**Effect of 2% PEG6000 osmotic stress on leaf metabolites of AtSRK2C-overexpressing hybrid aspen**

Hybrid aspen T89 overexpressing AtSRK2C, an Arabidopsis SnRK2-family protein kinase that is activated by osmotic stress and signals in drought responses, was grown in vitro for one week with or without 2% polyethylene glycol 6000 in the medium. PEG lowers the water potential of the medium and imposes a drought-like stress. Leaf metabolites were compared by GC-MS after derivatization.

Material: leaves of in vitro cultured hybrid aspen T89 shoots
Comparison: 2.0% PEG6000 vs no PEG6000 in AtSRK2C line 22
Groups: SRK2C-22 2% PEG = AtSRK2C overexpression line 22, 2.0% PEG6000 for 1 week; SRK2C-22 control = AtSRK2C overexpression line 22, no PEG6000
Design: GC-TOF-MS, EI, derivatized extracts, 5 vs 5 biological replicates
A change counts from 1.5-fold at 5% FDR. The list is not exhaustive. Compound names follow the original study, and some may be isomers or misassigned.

Of 98 compounds compared, 3 were higher and none lower in “SRK2C-22 2% PEG” than in “SRK2C-22 control”.

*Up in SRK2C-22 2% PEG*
Compound	Factor
Raffinose	30x
Galactinol	26x
Catechin	10x

Raffinose, its precursor galactinol and the flavan-3-ol catechin all rise under PEG. Raffinose and galactinol are typical protective solutes that accumulate in leaves under water deficit.